Title: DLG1, Discs large MAGUK scaffold protein 1, Sus scrofa

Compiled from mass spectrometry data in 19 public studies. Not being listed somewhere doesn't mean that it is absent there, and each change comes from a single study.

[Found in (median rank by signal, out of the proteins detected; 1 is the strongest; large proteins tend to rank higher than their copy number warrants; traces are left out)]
caudate nucleus  no. 620 of 5100 (1 study)
cerebral cortex  no. 590 of 4600 (1 study)
glomerulus  no. 510 of 1400 (1 study)
anterior pituitary cells  no. 1200 of 6400 (1 study)
left ventricle  no. 1200 of 5000 (1 study)
pituitary gland  no. 1400 of 6400 (1 study)
kidney  no. 1000 of 3300 (1 study)
endometrium  no. 1300 of 5100 (1 study)
right ventricle  no. 1300 of 5000 (1 study)
pancreatic ductal organoids  no. 1700 of 8300 (1 study)
left atrium  no. 1500 of 5200 (1 study)
right atrium  no. 1500 of 5200 (1 study)
lung lower lobe  no. 1400 of 3200 (1 study)
lung  no. 1600 of 4200 (2 studies, 1100 to 2000)
lung upper lobe  no. 1400 of 2900 (1 study)
pancreas  no. 2100 of 6500 (2 studies, 1300 to 2900)
liver  no. 2100 of 5600 (1 study)
lung  no. 1900 of 4600 (1 study)
airway leukocytes  no. 1500 of 2400 (1 study)
stomach pylorus  no. 1800 of 3000 (1 study)
heart left ventricle  no. 1900 of 3500 (1 study)
longissimus dorsi muscle  no. 2700 of 5100 (1 study)
cecum  no. 2300 of 3500 (1 study)
duodenum  no. 2300 of 3500 (1 study)

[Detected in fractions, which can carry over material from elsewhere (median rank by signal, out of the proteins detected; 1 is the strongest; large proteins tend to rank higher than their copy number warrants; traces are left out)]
gastric parietal cells, stimulation-associated vesicles  no. 290 of 2400 (1 study)
gastric parietal cells, tubulovesicles  no. 390 of 2400 (1 study)